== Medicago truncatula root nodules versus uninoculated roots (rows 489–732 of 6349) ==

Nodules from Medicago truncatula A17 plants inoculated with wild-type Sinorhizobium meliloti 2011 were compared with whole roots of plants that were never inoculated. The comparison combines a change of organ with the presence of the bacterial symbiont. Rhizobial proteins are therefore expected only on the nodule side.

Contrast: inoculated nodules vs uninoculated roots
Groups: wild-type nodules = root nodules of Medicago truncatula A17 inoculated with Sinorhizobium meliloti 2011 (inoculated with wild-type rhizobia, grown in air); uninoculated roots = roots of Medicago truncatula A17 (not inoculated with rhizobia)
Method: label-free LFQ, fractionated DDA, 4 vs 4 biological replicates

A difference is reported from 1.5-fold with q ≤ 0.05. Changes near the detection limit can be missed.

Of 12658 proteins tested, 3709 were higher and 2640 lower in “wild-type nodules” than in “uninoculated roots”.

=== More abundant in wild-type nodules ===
id,protein name,matched species,fold,same direction in,q
ID:35969108,Putative 4-hydroxyphenylpyruvate dioxygenase,Sinorhizobium meliloti,840x,4/4,5e-06
purC,putative phosphoribosylaminoimidazole-succinocarboxamide synthase (SAICAR synthetase),Sinorhizobium meliloti,840x,4/4,3e-06
rpoA,"DNA-directed RNA polymerase,alpha subunit",Sinorhizobium meliloti,830x,4/4,3e-07
ahcY,putative adenosylhomocysteinase,Sinorhizobium meliloti,820x,4/4,2e-05
pepA,putative aminopeptidase A/I protein,Sinorhizobium meliloti,820x,4/4,8e-08
aspS,putative aspartyl-tRNA synthetase,Sinorhizobium meliloti,820x,4/4,2e-06
gltA,Citrate synthase,Sinorhizobium meliloti,820x,4/4,1e-06
fixO2,FixO2 cytochrome c oxidase subunit,Sinorhizobium meliloti,760x,4/4,8e-06
purB,Putative adenylosuccinate lyase,Sinorhizobium meliloti,750x,4/4,1e-08
secB,putative protein-export,Sinorhizobium meliloti,750x,4/4,7e-07
purA,putative adenylosuccinate synthetase IMP--aspartate ligase,Sinorhizobium meliloti,750x,4/4,4e-07
sucB,putative dihydrolipoamide succinyl transferase component of 2-oxoglutarate dehydrogenase complex (E2) protein,Sinorhizobium meliloti,740x,4/4,1e-07
dcp,putative Peptidyl-dipeptidase Dcp,Sinorhizobium meliloti,740x,4/4,3e-07
sucD,putative succinyl-CoA synthetase alpha chain,Sinorhizobium meliloti,740x,4/4,1e-06
gnd,putative 6-phosphogluconate dehydrogenase (decarboxylating) protein,Sinorhizobium meliloti,710x,4/4,4e-06
dppD1,"Oligopeptide ABC transporter,ATP-binding component",Sinorhizobium meliloti,710x,4/4,1e-06
tkt2,putative transketolase,Sinorhizobium meliloti,700x,4/4,5e-07
rplQ,putative 50S ribosomal protein L17,Sinorhizobium meliloti,700x,4/4,2e-06
ndk,putative nucleoside diphosphate kinase,Sinorhizobium meliloti,700x,4/4,2e-06
rpoN,RNA polymerase sigma-54 factor,Sinorhizobium meliloti,690x,4/4,3e-07
hslO,"33 kDa chaperonin,Hsp33 protein",Sinorhizobium meliloti,690x,4/4,5e-06
lysS,Lysyl-tRNA synthetase,Sinorhizobium meliloti,670x,4/4,2e-07
ilvI,putative acetolactate synthase isozyme III large subunit,Sinorhizobium meliloti,660x,4/4,2e-06
ID:35967681,Putative chemotaxis methyl-accepting receptor,Sinorhizobium meliloti,640x,4/4,3e-09
glgP,putative glycogen phosphorylase,Sinorhizobium meliloti,640x,4/4,6e-08
rplV,putative 50S ribosomal protein L22,Sinorhizobium meliloti,630x,4/4,3e-09
lepA,putative GTP-binding protein membrane,Sinorhizobium meliloti,630x,4/4,2e-05
nerA,Putative glycerol trinitrate (GTN) reductase,Sinorhizobium meliloti,630x,4/4,3e-06
ID:35969057,Multidrug resistance efflux system,Sinorhizobium meliloti,630x,4/4,4e-07
ID:35966522,hypothetical protein,Sinorhizobium meliloti,630x,4/4,2e-07
ID:35965506,Putative multidrug-efflux system transmembrane protein,Sinorhizobium meliloti,620x,4/4,4e-09
nuoG1,putative NADH dehydrogenase I chain G,Sinorhizobium meliloti,610x,4/4,1e-07
adk,putative adenylate kinase,Sinorhizobium meliloti,610x,4/4,6e-07
leuS,putative leucyl-tRNA synthetase,Sinorhizobium meliloti,610x,4/4,5e-08
ppiD,Putative peptidyl-prolyl cis-trans isomerase,Sinorhizobium meliloti,610x,4/4,6e-07
11442553,Glycosyltransferase,Medicago truncatula,600x,4/4,0.0001
cbbA2,Putative fructose-bisphosphate aldolase,Sinorhizobium meliloti,590x,4/4,5e-06
argJ,putative Arginine biosynthesis bifunctional protein ArgJ,Sinorhizobium meliloti,590x,4/4,4e-07
thrC1,putative threonine synthase,Sinorhizobium meliloti,590x,4/4,9e-07
ID:35966356,Putative MRP-related protein,Sinorhizobium meliloti,580x,4/4,2e-07
atpD,putative ATP synthase beta chain,Sinorhizobium meliloti,580x,4/4,1e-07
recA,DNA strand exchange and recombination protein,Sinorhizobium meliloti,570x,4/4,1e-07
ID:35966761,"hypothetical protein,signal peptide",Sinorhizobium meliloti,560x,4/4,3e-05
ID:35968533,Putative oxidoreductase,Sinorhizobium meliloti,540x,4/4,4e-06
ID:35967209,hypothetical protein,Sinorhizobium meliloti,540x,4/4,0.0001
tolB1,putative TolB protein precursor,Sinorhizobium meliloti,540x,4/4,3e-07
phoH,"Putative phosphate starvation-inducible protein PhoH,predicted ATPase",Sinorhizobium meliloti,540x,4/4,4e-06
rpsM,putative 30S ribosomal protein S13,Sinorhizobium meliloti,520x,4/4,2e-06
ID:35966376,putative signal peptide protein,Sinorhizobium meliloti,520x,4/4,4e-08
G7J1E2,"NMS32/34 protein, putative",Medicago truncatula,520x,4/4,4e-06
tsf,putative elongation factor TS (EF-TS) protein,Sinorhizobium meliloti,520x,4/4,2e-07
proS,putative prolyl-tRNA synthetase,Sinorhizobium meliloti,510x,4/4,1e-05
topA,Putative DNA topoisomerase I,Sinorhizobium meliloti,510x,4/4,7e-08
rluC,putative ribosomal large subunit pseudouridine synthase C,Sinorhizobium meliloti,510x,4/4,4e-05
ID:35965937,Putative polyphosphate kinase 2,Sinorhizobium meliloti,500x,4/4,3e-06
deaD,Putative ATP-dependent RNA helicase,Sinorhizobium meliloti,490x,4/4,2e-05
ID:35937230,Peroxidase,Sinorhizobium meliloti,490x,4/4,9e-07
ilvC,Ketol-acid reductoisomerase,Sinorhizobium meliloti,490x,4/4,3e-07
pmbA,putative PmbA protein,Sinorhizobium meliloti,480x,4/4,1e-07
phoU,putative phosphate transport system transcriptional regulator,Sinorhizobium meliloti,470x,4/4,1e-06
metK,putative S-adenosylmethionine synthetase,Sinorhizobium meliloti,470x,4/4,4e-07

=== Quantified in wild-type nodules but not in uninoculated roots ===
gene or accession,name,organism,replicates detected
ihfA,putative integration host factor subunit alpha,Sinorhizobium meliloti,4/4
soxG2,Putative sarcosine oxidase gamma subunit,Sinorhizobium meliloti,4/4
ID:35918673,hypothetical protein,Sinorhizobium meliloti,4/4
upp,putative uracil phosphoribosyltransferase,Sinorhizobium meliloti,4/4
G7KKE3,"Putative ATPase, AAA-type, core, AAA-type ATPase domain-containing protein",Medicago truncatula,4/4
murB,putative UDP-N-acetylenolpyruvoylglucosamine reductase,Sinorhizobium meliloti,4/4
11434651,IQ calmodulin-binding motif protein,Medicago truncatula,4/4
nuoB1,NADH-ubiqionone oxidoreductase subunit K transmembrane protein,Sinorhizobium meliloti,4/4
groES2,chaperonin,Sinorhizobium meliloti,4/4
ID:35918816,Hypothetical protein,Sinorhizobium meliloti,4/4
MTR_5g062610,Nodule Cysteine-Rich (NCR) secreted peptide,Medicago truncatula,4/4
gst4,Putative glutathione S-transferase,Sinorhizobium meliloti,4/4
ID:35968421,"Conserved hypothetical transmembrane protein,signal peptide",Sinorhizobium meliloti,4/4
ID:35967912,putative transmembrane protein,Sinorhizobium meliloti,4/4
MTR_0032s0170,Nodule Cysteine-Rich (NCR) secreted peptide,Medicago truncatula,4/4
MTR_5g056185,Late nodulin,Medicago truncatula,4/4
ID:35973371,Transcription regulator DeoR family,Sinorhizobium meliloti,4/4
metA,putative homoserine O-succinyltransferase,Sinorhizobium meliloti,4/4
ID:35966980,Hypothetical protein,Sinorhizobium meliloti,4/4
dkgB,"Putative 2,5-diketo-D-gluconic acid reductase B",Sinorhizobium meliloti,4/4
trkA,putative TRK system potassium uptake protein,Sinorhizobium meliloti,4/4
ID:35966854,hypothetical protein,Sinorhizobium meliloti,4/4
ID:35966320,Putative acetyltransferase,Sinorhizobium meliloti,4/4
25491421,CASP-like protein,Medicago truncatula,4/4
ID:35967544,putative NADH-ubiquinone oxidoreductase,Sinorhizobium meliloti,4/4
MTR_7g077350,"Trypsin inhibitor, putative",Medicago truncatula,4/4
ID:35937638,Putative methyltransferase,Sinorhizobium meliloti,4/4
ID:35968394,Putative acetyltransferase,Sinorhizobium meliloti,4/4
25500899,Ripening related protein family,Medicago truncatula,4/4
dppC1,"Oligopeptide ABC transporter,permease component",Sinorhizobium meliloti,4/4
ID:35965528,"hypothetical protein,slyX family",Sinorhizobium meliloti,4/4
dksA,Putative DnaK suppresor protein,Sinorhizobium meliloti,4/4
murG,UDP-N-acetylglucosamine--N-acetylmuramyl- (pentapeptide) pyrophosphoryl-undecaprenol N-acetylglucosamine transferase,Sinorhizobium meliloti,4/4
MTR_6g043380,Nodule Cysteine-Rich (NCR) secreted peptide,Medicago truncatula,4/4
rsiB1,Anti-anti-sigma factor,Sinorhizobium meliloti,4/4
phoD,Phosphate uptake ABC transporter periplasmic solute-binding protein precursor,Sinorhizobium meliloti,4/4
A0A072V387,Plastocyanin-like domain protein,Medicago truncatula,4/4
ID:35966618,hypothetical protein,Sinorhizobium meliloti,4/4
ID:35967763,Transcription regulator AsnC family,Sinorhizobium meliloti,4/4
mrcA1,putative penicillin-binding 1A transmembrane protein,Sinorhizobium meliloti,4/4
ID:35965696,hypothetical protein,Sinorhizobium meliloti,4/4
ID:35935881,Putative 3-methyl-2-oxobutanoate hydroxymethyltransferase,Sinorhizobium meliloti,4/4
bdhA,D-beta-hydroxybutyrate dehydrogenase,Sinorhizobium meliloti,4/4
smoK,"Putative C6 polyol ABC transporter,ATP-binding component",Sinorhizobium meliloti,4/4
ID:35938374,hypothetical protein,Sinorhizobium meliloti,4/4
repB2,RepB2 replication protein,Sinorhizobium meliloti,4/4
ID:35966800,hypothetical protein,Sinorhizobium meliloti,4/4
MTR_4g088255,Late nodulin,Medicago truncatula,4/4
livG,putative high-affinity branched-chain amino acid transport ATP-binding ABC transporter,Sinorhizobium meliloti,4/4
ID:35936585,Hypothetical protein,Sinorhizobium meliloti,4/4
ureA,Urease gamma subunit,Sinorhizobium meliloti,4/4
25500275,ER lumen protein retaining receptor-like protein,Medicago truncatula,4/4
syrB2,SyrB2 regulator,Sinorhizobium meliloti,4/4
ppx1,Putative exopolyphosphatase,Sinorhizobium meliloti,4/4
cspA3,Putative cold shock transcription regulator,Sinorhizobium meliloti,4/4
MTR_5g061800,Nodule Cysteine-Rich (NCR) secreted peptide,Medicago truncatula,4/4
ID:35966796,Glutathione S-transferase family protein,Sinorhizobium meliloti,4/4
syrB1,SyrB1 regulator,Sinorhizobium meliloti,4/4
ID:35965307,Putative IIA component of PTS system,Sinorhizobium meliloti,4/4
cobO,putative Cob(I)alamin adenosyltransferase,Sinorhizobium meliloti,4/4
ID:35917872,hypothetical protein,Sinorhizobium meliloti,4/4

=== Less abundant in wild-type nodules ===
gene or accession,name,fold,same direction in,q
A0A072TZR6,Receptor-like serine/threonine-protein kinase,8.1x,4/4,2e-06
11407372,"Glutathione S-transferase, amino-terminal domain protein",8.1x,4/4,0.0002
MTR_6g046570,Disease resistance protein (CC-NBS-LRR class) family protein,8x,4/4,0.001
11407145,Peroxidase,8x,4/4,4e-05
25502906,LRR and NB-ARC domain disease resistance protein,8x,3/3,0.0007
11415324,Peroxidase,8x,4/4,0.0002
11407399,Glutathione S-transferase,8x,4/4,3e-05
11416574,Cytochrome P450 family 71 protein,7.9x,4/4,2e-07
11427347,"Cryptochrome, DASH family protein",7.9x,2/2,0.005
25494344,ATP-dependent 6-phosphofructokinase,7.8x,2/2,0.002
G7LF67,O-glycosyl hydrolase family 17 protein,7.8x,4/4,2e-05
11414214,Beta-galactosidase,7.8x,4/4,6e-05
25502277,Pectinesterase,7.7x,4/4,0.0006
11405514,NB-ARC domain disease resistance protein,7.7x,4/4,7e-05
11428179,Putative NTF2-like domain-containing protein,7.6x,2/2,0.001
25487524,Stress responsive A/B barrel domain protein,7.6x,4/4,2e-05
A0A072U0R9,"Mannan endo-1,4-beta-mannosidase",7.5x,4/4,7e-06
A0A072VAK2,"Chlorophyll a-b binding protein, chloroplastic",7.5x,3/3,0.0001
25499681,Chitinase / Hevein / PR-4 / Wheatwin2,7.4x,2/2,0.01
A0A072VD50,O-acyltransferase (WSD1-like) family protein,7.4x,4/4,0.0003
25496773,Glutathione S-transferase,7.3x,4/4,3e-06
11426765,Phospholipase D,7.3x,3/3,2e-05
A0A072UBB3,Carbohydrate-binding protein of the ER protein,7.3x,4/4,6e-06
MTR_0002s1060,Glycoside hydrolase family 18 protein,7.3x,4/4,2e-05
G7JK43,Acid beta-fructofuranosidase,7.2x,3/3,0.0003
25499094,Short-chain dehydrogenase/reductase,7.2x,4/4,5e-06
11431146,"2-deoxymugineic-acid 2-dioxygenase-like protein, putative",7.2x,4/4,6e-05
25484242,"ABC transporter family I protein, SmABCI protein",7.1x,4/4,0.001
25484014,Serine/Threonine kinase stpk-V protein,7.1x,4/4,0.0001
25484569,Cystathionine beta-lyase/cystathionine gamma-synthase,7.1x,3/3,0.0003
25486103,Extracellular dermal glycoprotein,7x,4/4,5e-07
A0A072U5G5,Cyclic nucleotide-gated ion channel-like protein,7x,3/3,5e-05
11413451,Cinnamyl alcohol dehydrogenase-like protein,7x,4/4,6e-06
11445919,Putative monodehydroascorbate reductase (NADH),6.9x,4/4,5e-05
25501130,Pectinesterase,6.9x,3/3,0.002
11409926,Glutathione S-transferase,6.8x,4/4,4e-05
25486289,Photosystem I reaction center subunit III,6.8x,4/4,3e-05
25480578,Glycosyltransferase,6.8x,4/4,4e-05
11409423,Methyl jasmonate esterase,6.8x,3/3,0.01
11438342,Cytochrome P450 family flavone synthase,6.8x,4/4,4e-05
A0A072VA63,NAD-dependent aldehyde dehydrogenase family protein,6.8x,2/2,0.0005
11408499,Putative nepenthesin,6.7x,4/4,0.0001
25487914,Peroxidase,6.7x,4/4,3e-06
11418008,Fasciclin domain protein,6.7x,4/4,5e-05
MTR_4g091570,G-type lectin S-receptor-like Serine/Threonine-kinase,6.6x,4/4,4e-05
11408730,Fasciclin domain protein,6.6x,4/4,8e-06
MTR_2g073560,Cysteine-rich RLK (Receptor-like kinase) protein,6.6x,4/4,3e-06
A0A072VNK7,"Glutathione S-transferase, amino-terminal domain protein",6.6x,4/4,0.0002
MTR_2g079030,Protein DETOXIFICATION,6.6x,4/4,0.0002
11411589,"Glutathione S-transferase, amino-terminal domain protein",6.6x,4/4,1e-05
25500098,Germin-like protein,6.6x,4/4,0.0002
11417231,Expansin,6.6x,4/4,0.0001
11418015,Receptor-like serine/threonine-protein kinase,6.5x,4/4,0.0001
G7I7H7,Putative Acid phosphatase,6.5x,3/3,0.0005
11432279,LysM receptor kinase K1B,6.5x,4/4,0.0001
11439149,Aldo/keto reductase family oxidoreductase,6.5x,4/4,4e-05
25491489,Ammonium transporter,6.5x,4/4,0.0001
11443832,Aldo/keto reductase,6.4x,4/4,4e-06
25495543,Glycoside hydrolase family 81 protein,6.4x,3/3,0.01
11445515,"Glucan endo-1,3-beta-glucosidase-like protein",6.3x,4/4,5e-06
MTR_7g116850,Glycoside hydrolase family 18 protein,6.3x,4/4,0.001

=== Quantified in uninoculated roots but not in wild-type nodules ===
id,protein name,replicates detected
25492975,"Transmembrane protein, putative",4/4
MTR_8g052050,Receptor-like serine/threonine-protein kinase,4/4
25484972,Calmodulin-domain kinase CDPK protein,4/4
11443327,"Putative tetratricopeptide-like helical domain, zinc-finger domain-containing protein",4/4
11441884,"Proteinase inhibitor I4, serpin",4/4
11415987,ABA-responsive protein,4/4
A0A072U4Q2,Haloacid dehalogenase-like hydrolase,4/4
MTR_5g010050,SnoaL-like domain protein,4/4
11411972,Mannose-binding lectin superfamily protein,4/4
11421032,"Putative PMR5 domain, PC-Esterase, protein trichome birefringence-like 32/46",4/4
11420710,"Transmembrane protein, putative",4/4
11415585,DUF247 domain protein,4/4
G7KCE4,Inactive shikimate kinase-like protein,4/4
11408634,Glutathione S-transferase,4/4
25502579,Disease resistance protein (CC-NBS-LRR class) family protein,4/4
25485999,Cellulose synthase,4/4
MTR_4g099400,Expansin-B1-like protein,4/4
MTR_1g087880,p-loop nucleoside triphosphate hydrolase superfamily protein,4/4
G7JWI8,"Acylamino-acid-releasing enzyme-like protein, putative",4/4
G7J7X8,Flavin containing amine oxidase,4/4
11415946,GRAS family transcription factor,4/4
11430510,Eukaryotic aspartyl protease family protein,4/4
11415682,Peptide/nitrate transporter,4/4
MTR_7g082390,Wall-associated receptor kinase galacturonan-binding protein,4/4
25502263,Putative transcription factor C3H family,4/4
MTR_1g031540,Receptor-like kinase,4/4
11434079,DUF1442 family protein,4/4
11416800,Plastid transcriptionally active protein,4/4
25487528,Putative RAB6-interacting golgin,4/4
25491702,WNK kinase,4/4
11442002,Peptide/nitrate transporter plant,4/4
11443053,Lipid transfer protein,4/4
11420433,Dehydration-responsive RD22-like protein,4/4
MTR_4g124460,Leucine-rich receptor-like kinase family protein,4/4
25490128,RING-H2 finger protein ATL4J,4/4
25499610,Pectinesterase,4/4
MTR_3g084030,Rhodanese/cell cycle control phosphatase superfamily protein,4/4
25495548,Glycoside hydrolase family 81 protein,4/4
25496459,Albumin-2 protein,4/4
25486579,Flavin-containing monooxygenase,4/4
G7JC01,"Microtubule associated protein, MAP65/ASE1 family protein",4/4
25493737,Putative galactinol--sucrose galactosyltransferase,4/4
MTR_8g104100,Cytochrome P450 family 71 protein,4/4
11444835,LRR and NB-ARC domain disease resistance protein,4/4
11426956,Alpha/beta fold hydrolase,4/4
11437517,Class II knotted-like homeobox protein,4/4
25495174,"Calcium homeostasis regulator CHoR1, putative",4/4
11427781,G-protein coupled receptor,4/4
25484051,LRR receptor-like kinase,4/4
11407088,DUF247 domain protein,4/4
25487176,Carboxyl-terminal peptidase,4/4
MTR_5g005530,Cysteine-rich receptor-like kinase,4/4
A0A072UEU9,Glutamate receptor,4/4
25501336,Polygalacturonase non-catalytic protein,4/4
11413723,2OG-Fe(II) oxygenase family oxidoreductase,4/4
A0A072VNX6,Isopenicillin N epimerase-like protein,4/4
25482169,Dihydroflavanol-4-reductase 1,4/4
11413714,Alpha/beta fold hydrolase,4/4
11415396,Putative squalene monooxygenase,4/4
G7IV51,Root phototropism-like protein,4/4
11432052,Pectin acetylesterase,4/4